Uncharacterized protein YBR071W (YBR071W) in Saccharomyces cerevisiae [P38243]

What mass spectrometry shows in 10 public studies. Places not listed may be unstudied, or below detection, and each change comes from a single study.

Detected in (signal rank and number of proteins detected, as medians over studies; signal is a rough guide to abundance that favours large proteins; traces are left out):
- cultured cells: rank 2600 of 4000 (5 studies, 1600 to 3200)

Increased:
- tunicamycin (4 h) vs untreated, in rpn4 deletion cells, in wild-type Saccharomyces cerevisiae cells grown in SCD medium: 3-fold (n=4)
- 42 °C for 60 min vs 25 °C, Hsf1-depleted Msn2/4-deleted cells, in Saccharomyces cerevisiae cells: quantified only in Mutant soluble 42C (n=3)
- 37 °C for 60 min vs 25 °C, Hsf1-depleted Msn2/4-deleted cells, in Saccharomyces cerevisiae cells: quantified only in Mutant soluble 37C (n=3)
- Hsf1 depletion with Msn2/Msn4 deletion vs wild type, at 42 °C for 60 min, in Saccharomyces cerevisiae cells: quantified only in Mutant pellet 42C (n=3)

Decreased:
- nocodazole mitotic arrest (90 min) vs early S-phase (30 min) after release from G1, in W303 Saccharomyces cerevisiae cells synchronized in G1 with alpha factor and released: 1.7-fold (n=3)
- 2 h glycerol at 37°C vs glucose, wild type, in Saccharomyces cerevisiae BY4741 cells: 1.8-fold (n=4)
- desiccated and rehydrated soluble fraction vs total lysate, in clarified lysate of Saccharomyces cerevisiae BY4742 cells from log-phase culture: 1.8-fold (n=3)

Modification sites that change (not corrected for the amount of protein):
- S116 phosphorylation (P38243): nitrogen starvation vs exponential growth, wild type, in Saccharomyces cerevisiae wild-type cells grown in synthetic dextrose complete medium: 3.2-fold lower (n=6)
- S118 phosphorylation (P38243): nitrogen starvation vs exponential growth, wild type, in Saccharomyces cerevisiae wild-type cells grown in synthetic dextrose complete medium: 2.5-fold lower (n=6)
- S203 phosphorylation (P38243): nitrogen starvation vs exponential growth, wild type, in Saccharomyces cerevisiae wild-type cells grown in synthetic dextrose complete medium: 2-fold lower (n=6)
- S207 phosphorylation (P38243): nitrogen starvation vs exponential growth, wild type, in Saccharomyces cerevisiae wild-type cells grown in synthetic dextrose complete medium: 2.6-fold lower (n=6)
- S76 phosphorylation (P38243): rim15 deletion vs wild type, both treated with rapamycin for 1 h, in Saccharomyces cerevisiae cells grown in synthetic dextrose complete medium: 2.5-fold lower (n=3)